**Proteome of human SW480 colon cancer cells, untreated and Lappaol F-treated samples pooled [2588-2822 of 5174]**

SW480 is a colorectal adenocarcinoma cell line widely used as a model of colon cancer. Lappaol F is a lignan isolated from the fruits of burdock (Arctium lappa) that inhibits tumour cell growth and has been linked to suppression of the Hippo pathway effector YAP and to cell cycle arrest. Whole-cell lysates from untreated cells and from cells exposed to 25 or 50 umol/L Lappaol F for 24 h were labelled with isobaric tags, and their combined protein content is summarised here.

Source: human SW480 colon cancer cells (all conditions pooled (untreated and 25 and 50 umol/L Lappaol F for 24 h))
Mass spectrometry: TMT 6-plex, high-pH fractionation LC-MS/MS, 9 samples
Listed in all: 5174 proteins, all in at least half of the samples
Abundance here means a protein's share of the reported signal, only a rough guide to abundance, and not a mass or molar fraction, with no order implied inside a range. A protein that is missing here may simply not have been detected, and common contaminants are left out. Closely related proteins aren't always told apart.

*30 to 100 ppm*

| gene | accession | protein name |
| --- | --- | --- |
| ABCB10 | Q9NRK6 | ATP-binding cassette sub-family B member 10, mitochondrial |
| ABCC1 | P33527 | Multidrug resistance-associated protein 1 |
| ADA | P00813 | Adenosine deaminase |
| ADI1 | Q9BV57 | Acireductone dioxygenase |
| AFG2B | Q9BVQ7 | ATPase family gene 2 protein homolog B |
| AGPAT5 | Q9NUQ2 | 1-acyl-sn-glycerol-3-phosphate acyltransferase epsilon |
| ARHGEF2 | Q92974 | Rho guanine nucleotide exchange factor 2 |
| ASF1B | Q9NVP2 | Histone chaperone ASF1B |
| ATAD1 | Q8NBU5 | Outer mitochondrial transmembrane helix translocase |
| ATP5IF1 | Q9UII2 | ATPase inhibitor, mitochondrial |
| ATPAF1 | Q5TC12 | ATP synthase mitochondrial F1 complex assembly factor 1 |
| BCAP29 | Q9UHQ4 | B-cell receptor-associated protein 29 |
| BIN1 | O00499 | Myc box-dependent-interacting protein 1 |
| BIN3 | Q9NQY0 | Bridging integrator 3 |
| BOLA2 | Q9H3K6 | BolA-like protein 2 |
| CCDC134 | Q9H6E4 | Coiled-coil domain-containing protein 134 |
| CCDC186 | Q7Z3E2 | Coiled-coil domain-containing protein 186 |
| CCDC51 | Q96ER9 | Mitochondrial potassium channel |
| CCDC9 | Q9Y3X0 | Coiled-coil domain-containing protein 9 |
| CCNH | P51946 | Cyclin-H |
| CDC20 | Q12834 | Cell division cycle protein 20 homolog |
| CDC23 | Q9UJX2 | Cell division cycle protein 23 homolog |
| CDCA8 | Q53HL2 | Borealin |
| CDH3 | P22223 | Cadherin-3 |
| CENPV | Q7Z7K6 | Centromere protein V |
| CFAP298 | P57076 | Cilia- and flagella-associated protein 298 |
| CHTF18 | Q8WVB6 | Chromosome transmission fidelity protein 18 homolog |
| CHUK | O15111 | Inhibitor of nuclear factor kappa-B kinase subunit alpha |
| CHURC1 | Q8WUH1 | Protein Churchill |
| CIP2A | Q8TCG1 | Protein CIP2A |
| CLIP2 | Q9UDT6 | CAP-Gly domain-containing linker protein 2 |
| CMAS | Q8NFW8 | N-acylneuraminate cytidylyltransferase |
| CMC2 | Q9NRP2 | COX assembly mitochondrial protein 2 homolog |
| CMTR1 | Q8N1G2 | Cap-specific mRNA (nucleoside-2'-O-)-methyltransferase 1 |
| CNPY3 | Q9BT09 | Protein canopy homolog 3 |
| COPS8 | Q99627 | COP9 signalosome complex subunit 8 |
| COX7A2L | O14548 | Cytochrome c oxidase subunit 7A2-like, mitochondrial |
| COX7C | P15954 | Cytochrome c oxidase subunit 7C, mitochondrial |
| CPSF3 | Q9UKF6 | Cleavage and polyadenylation specificity factor subunit 3 |
| CSNK1A1 | P48729 | Casein kinase I isoform alpha |
| CSNK1D | P48730 | Casein kinase I isoform delta |
| CTNNBIP1 | Q9NSA3 | Beta-catenin-interacting protein 1 |
| CTU1 | Q7Z7A3 | Cytoplasmic tRNA 2-thiolation protein 1 |
| CTU2 | Q2VPK5 | Cytoplasmic tRNA 2-thiolation protein 2 |
| CXADR | P78310 | Coxsackievirus and adenovirus receptor |
| CYC1 | P08574 | Cytochrome c1, heme protein, mitochondrial |
| CYP2S1 | Q96SQ9 | Cytochrome P450 2S1 |
| CZIB | Q9NWV4 | CXXC motif containing zinc binding protein |
| DCAF8 | Q5TAQ9 | DDB1- and CUL4-associated factor 8 |
| DDAH2 | O95865 | Putative hydrolase DDAH2 |
| DDX31 | Q9H8H2 | ATP-dependent DNA helicase DDX31 |
| DERA | Q9Y315 | Deoxyribose-phosphate aldolase |
| DHPS | P49366 | Deoxyhypusine synthase |
| DLGAP5 | Q15398 | Disks large-associated protein 5 |
| DNAAF10 | Q96MX6 | Dynein axonemal assembly factor 10 |
| DNAJB2 | P25686 | DnaJ homolog subfamily B member 2 |
| DNASE2 | O00115 | Deoxyribonuclease-2-alpha |
| DRG2 | P55039 | Developmentally-regulated GTP-binding protein 2 |
| DVL2 | O14641 | Segment polarity protein dishevelled homolog DVL-2 |
| DYNLL1 | P63167 | Dynein light chain 1, cytoplasmic |
| EED | O75530 | Polycomb protein EED |
| EEF2K | O00418 | Eukaryotic elongation factor 2 kinase |
| EFL1 | Q7Z2Z2 | Elongation factor-like GTPase 1 |
| EIF1AD | Q8N9N8 | Probable RNA-binding protein EIF1AD |
| EIF2B1 | Q14232 | Translation initiation factor eIF2B subunit alpha |
| EIF2B3 | Q9NR50 | Translation initiation factor eIF2B subunit gamma |
| EMC8 | O43402 | ER membrane protein complex subunit 8 |
| ENDOD1 | O94919 | Endonuclease domain-containing 1 protein |
| ENY2 | Q9NPA8 | Transcription and mRNA export factor ENY2 |
| EPS15 | P42566 | Epidermal growth factor receptor substrate 15 |
| EXOSC2 | Q13868 | Exosome complex component RRP4 |
| FAM98A | Q8NCA5 | Protein FAM98A |
| FANCD2 | Q9BXW9 | Fanconi anemia group D2 protein |
| FKBP15 | Q5T1M5 | FK506-binding protein 15 |
| FLAD1 | Q8NFF5 | FAD synthase |
| FOXK1 | P85037 | Forkhead box protein K1 |
| GALNT1 | Q10472 | Polypeptide N-acetylgalactosaminyltransferase 1 |
| GINS3 | Q9BRX5 | DNA replication complex GINS protein PSF3 |
| GLRX5 | Q86SX6 | Glutaredoxin-related protein 5, mitochondrial |
| GLUL | P15104 | Glutamine synthetase |
| GNB1 | P62873 | Guanine nucleotide-binding protein G(I)/G(S)/G(T) subunit beta-1 |
| GNE | Q9Y223 | Bifunctional UDP-N-acetylglucosamine 2-epimerase/N-acetylmannosamine kinase |
| GNG12 | Q9UBI6 | Guanine nucleotide-binding protein G(I)/G(S)/G(O) subunit gamma-12 |
| GNPAT | O15228 | Dihydroxyacetone phosphate acyltransferase |
| GORASP2 | Q9H8Y8 | Golgi reassembly-stacking protein 2 |
| GPATCH4 | Q5T3I0 | G patch domain-containing protein 4 |
| GSK3B | P49841 | Glycogen synthase kinase-3 beta |
| HK2 | P52789 | Hexokinase-2 |
| HLA-C/HLA-B | P10321 | HLA class I histocompatibility antigen, C alpha chain |
| HMBS | P08397 | Porphobilinogen deaminase |
| HOOK1 | Q9UJC3 | Protein Hook homolog 1 |
| HOOK2 | Q96ED9 | Protein Hook homolog 2 |
| HPF1 | Q9NWY4 | Histone PARylation factor 1 |
| IFT22 | Q9H7X7 | Intraflagellar transport protein 22 homolog |
| INTS3 | Q68E01 | Integrator complex subunit 3 |
| IWS1 | Q96ST2 | Protein IWS1 homolog |
| KIF1C | O43896 | Kinesin-like protein KIF1C |
| KIF3A | Q9Y496 | Kinesin-like protein KIF3A |
| LANCL1 | O43813 | Glutathione S-transferase LANCL1 |
| LIMD1 | Q9UGP4 | LIM domain-containing protein 1 |
| LRRC57 | Q8N9N7 | Leucine-rich repeat-containing protein 57 |
| LRSAM1 | Q6UWE0 | E3 ubiquitin-protein ligase LRSAM1 |
| MEA1 | Q16626 | Male-enhanced antigen 1 |
| MED17 | Q9NVC6 | Mediator of RNA polymerase II transcription subunit 17 |
| MED20 | Q9H944 | Mediator of RNA polymerase II transcription subunit 20 |
| MED23 | Q9ULK4 | Mediator of RNA polymerase II transcription subunit 23 |
| MED8 | Q96G25 | Mediator of RNA polymerase II transcription subunit 8 |
| MEPCE | Q7L2J0 | 7SK snRNA methylphosphate capping enzyme |
| MFN1 | Q8IWA4 | Mitofusin-1 |
| MKNK1 | Q9BUB5 | MAP kinase-interacting serine/threonine-protein kinase 1 |
| MPST | P25325 | 3-mercaptopyruvate sulfurtransferase |
| MRPL15 | Q9P015 | Large ribosomal subunit protein uL15m |
| MRPL18 | Q9H0U6 | Large ribosomal subunit protein uL18m |
| MRPL50 | Q8N5N7 | Large ribosomal subunit protein mL50 |
| MSI1 | O43347 | RNA-binding protein Musashi homolog 1 |
| MTCH2 | Q9Y6C9 | Mitochondrial carrier homolog 2 |
| MTX1 | Q13505 | Metaxin-1 |
| MYL1/MYL3 | P05976 | Myosin light chain 1/3, skeletal muscle isoform |
| NAPA | P54920 | Alpha-soluble NSF attachment protein |
| NCAPG | Q9BPX3 | Condensin complex subunit 3 |
| NCDN | Q9UBB6 | Neurochondrin |
| NDUFA2 | O43678 | NADH dehydrogenase [ubiquinone] 1 alpha subcomplex subunit 2 |
| NDUFS7 | O75251 | NADH dehydrogenase [ubiquinone] iron-sulfur protein 7, mitochondrial |
| NECAP1 | Q8NC96 | Adaptin ear-binding coat-associated protein 1 |
| NEDD4L | Q96PU5 | E3 ubiquitin-protein ligase NEDD4-like |
| NHP2 | Q9NX24 | H/ACA ribonucleoprotein complex subunit 2 |
| NOC4L | Q9BVI4 | Nucleolar complex protein 4 homolog |
| NOL8 | Q76FK4 | Nucleolar protein 8 |
| NOP9 | Q86U38 | Nucleolar protein 9 |
| NPTN | Q9Y639 | Neuroplastin |
| NRAS | P01111 | GTPase NRas |
| NSA2 | O95478 | Ribosome biogenesis protein NSA2 homolog |
| NT5C3A | Q9H0P0 | Cytosolic 5'-nucleotidase 3A |
| NTMT1 | Q9BV86 | N-terminal Xaa-Pro-Lys N-methyltransferase 1 |
| NUDT16L1 | Q9BRJ7 | Tudor-interacting repair regulator protein |
| OS9 | Q13438 | Protein OS-9 |
| PAK1 | Q13153 | Serine/threonine-protein kinase PAK 1 |
| PAWR | Q96IZ0 | PRKC apoptosis WT1 regulator protein |
| PDCL3 | Q9H2J4 | Phosducin-like protein 3 |
| PFDN1 | O60925 | Prefoldin subunit 1 |
| PGRMC1 | O00264 | Membrane-associated progesterone receptor component 1 |
| PHLDA1 | Q8WV24 | Pleckstrin homology-like domain family A member 1 |
| PHLDA2 | Q53GA4 | Pleckstrin homology-like domain family A member 2 |
| PICALM | Q13492 | Phosphatidylinositol-binding clathrin assembly protein |
| PIGG | Q5H8A4 | GPI ethanolamine phosphate transferase 2, catalytic subunit |
| PIP4K2A | P48426 | Phosphatidylinositol 5-phosphate 4-kinase type-2 alpha |
| PKP2 | Q99959 | Plakophilin-2 |
| PLCG2 | P16885 | 1-phosphatidylinositol 4,5-bisphosphate phosphodiesterase gamma-2 |
| PLK1 | P53350 | Serine/threonine-protein kinase PLK1 |
| PNPLA6 | Q8IY17 | Patatin-like phospholipase domain-containing protein 6 |
| POLR1B | Q9H9Y6 | DNA-directed RNA polymerase I subunit RPA2 |
| POLR3A | O14802 | DNA-directed RNA polymerase III subunit RPC1 |
| POLR3F | Q9H1D9 | DNA-directed RNA polymerase III subunit RPC6 |
| PPP2R5E | Q16537 | Serine/threonine-protein phosphatase 2A 56 kDa regulatory subunit epsilon isoform |
| PPP4C | P60510 | Serine/threonine-protein phosphatase 4 catalytic subunit |
| PRCP | P42785 | Lysosomal Pro-X carboxypeptidase |
| PRKAA1 | Q13131 | 5'-AMP-activated protein kinase catalytic subunit alpha-1 |
| PRKD2 | Q9BZL6 | Serine/threonine-protein kinase D2 |
| PRMT3 | O60678 | Protein arginine N-methyltransferase 3 |
| PRPF39 | Q86UA1 | Pre-mRNA-processing factor 39 |
| PRPSAP2 | O60256 | Phosphoribosyl pyrophosphate synthase-associated protein 2 |
| PSMF1 | Q92530 | Proteasome inhibitor PI31 subunit |
| PTBP3 | O95758 | Polypyrimidine tract-binding protein 3 |
| QSER1 | Q2KHR3 | Glutamine and serine-rich protein 1 |
| RAB3D | O95716 | Ras-related protein Rab-3D |
| RAB5B | P61020 | Ras-related protein Rab-5B |
| RAF1/BRAF | P04049 | RAF proto-oncogene serine/threonine-protein kinase |
| RAVER1 | Q8IY67 | Ribonucleoprotein PTB-binding 1 |
| REEP5 | Q00765 | Receptor expression-enhancing protein 5 |
| RIDA | P52758 | 2-iminobutanoate/2-iminopropanoate deaminase |
| RNF14 | Q9UBS8 | E3 ubiquitin-protein ligase RNF14 |
| RNF214 | Q8ND24 | RING finger protein 214 |
| RPRD1A | Q96P16 | Regulation of nuclear pre-mRNA domain-containing protein 1A |
| RPS19BP1 | Q86WX3 | Active regulator of SIRT1 |
| S100A16 | Q96FQ6 | Protein S100-A16 |
| SCAF8 | Q9UPN6 | SR-related and CTD-associated factor 8 |
| SCAMP1 | O15126 | Secretory carrier-associated membrane protein 1 |
| SCFD2 | Q8WU76 | Sec1 family domain-containing protein 2 |
| SDF4 | Q9BRK5 | 45 kDa calcium-binding protein |
| SEC24A | O95486 | Protein transport protein Sec24A |
| SELENOS | Q9BQE4 | Selenoprotein S |
| SENP3 | Q9H4L4 | Sentrin-specific protease 3 |
| SEPHS1 | P49903 | Selenide, water dikinase 1 |
| SERF2 | P84101 | Small EDRK-rich factor 2 |
| SETDB1 | Q15047 | Histone-lysine N-methyltransferase SETDB1 |
| SFSWAP | Q12872 | Splicing factor, suppressor of white-apricot homolog |
| SLC25A22 | Q9H936 | Mitochondrial glutamate carrier 1 |
| SLC4A2 | P04920 | Anion exchange protein 2 |
| SLC7A5 | Q01650 | Large neutral amino acids transporter small subunit 1 |
| SLX9 | Q9NSI2 | Ribosome biogenesis protein SLX9 homolog |
| SMPD4 | Q9NXE4 | Sphingomyelin phosphodiesterase 4 |
| SNAPIN | O95295 | SNARE-associated protein Snapin |
| SNCG | O76070 | Gamma-synuclein |
| SNRPF | P62306 | Small nuclear ribonucleoprotein F |
| SNTB2 | Q13425 | Beta-2-syntrophin |
| SNX4 | O95219 | Sorting nexin-4 |
| SP1 | P08047 | Transcription factor Sp1 |
| SPAG5 | Q96R06 | Sperm-associated antigen 5 |
| SPATS2 | Q86XZ4 | Spermatogenesis-associated serine-rich protein 2 |
| SRGAP2 | O75044 | SLIT-ROBO Rho GTPase-activating protein 2 |
| SRRM1 | Q8IYB3 | Serine/arginine repetitive matrix protein 1 |
| SSR1 | P43307 | Translocon-associated protein subunit alpha |
| SSR4 | P51571 | Translocon-associated protein subunit delta |
| STRBP | Q96SI9 | Spermatid perinuclear RNA-binding protein |
| STRN | O43815 | Striatin |
| STX12 | Q86Y82 | Syntaxin-12 |
| STXBP4 | Q6ZWJ1 | Syntaxin-binding protein 4 |
| SUMO1 | P63165 | Small ubiquitin-related modifier 1 |
| TAB1 | Q15750 | TGF-beta-activated kinase 1 and MAP3K7-binding protein 1 |
| TAF7 | Q15545 | Transcription initiation factor TFIID subunit 7 |
| TANC1 | Q9C0D5 | Protein TANC1 |
| TAX1BP3 | O14907 | Tax1-binding protein 3 |
| TBC1D10B | Q4KMP7 | TBC1 domain family member 10B |
| TBK1 | Q9UHD2 | Serine/threonine-protein kinase TBK1 |
| THYN1 | Q9P016 | Thymocyte nuclear protein 1 |
| TIGAR | Q9NQ88 | Fructose-2,6-bisphosphatase TIGAR |
| TK1 | P04183 | Thymidine kinase, cytosolic |
| TOLLIP | Q9H0E2 | Toll-interacting protein |
| TRIM47 | Q96LD4 | E3 ubiquitin-protein ligase TRIM47 |
| TTC19 | Q6DKK2 | Tetratricopeptide repeat protein 19, mitochondrial |
| UBA3 | Q8TBC4 | NEDD8-activating enzyme E1 catalytic subunit |
| UBE2T | Q9NPD8 | Ubiquitin-conjugating enzyme E2 T |
| UBR2 | Q8IWV8 | E3 ubiquitin-protein ligase UBR2 |
| UHRF2 | Q96PU4 | E3 ubiquitin-protein ligase UHRF2 |
| UPF3B | Q9BZI7 | Regulator of nonsense transcripts 3B |
| UQCC1 | Q9NVA1 | Ubiquinol-cytochrome c reductase complex assembly factor 1 |
| USP19 | O94966 | Ubiquitin carboxyl-terminal hydrolase 19 |
| USP8 | P40818 | Ubiquitin carboxyl-terminal hydrolase 8 |
| VEZF1 | Q14119 | Vascular endothelial zinc finger 1 |
| VPS18 | Q9P253 | Vacuolar protein sorting-associated protein 18 homolog |
| WRN | Q14191 | Bifunctional 3'-5' exonuclease/ATP-dependent helicase WRN |
| XRN1 | Q8IZH2 | 5'-3' exoribonuclease 1 |
| YAP1 | P46937 | Transcriptional coactivator YAP1 |
| ZC3H4 | Q9UPT8 | Zinc finger CCCH domain-containing protein 4 |
| ZNF593 | O00488 | Zinc finger protein 593 |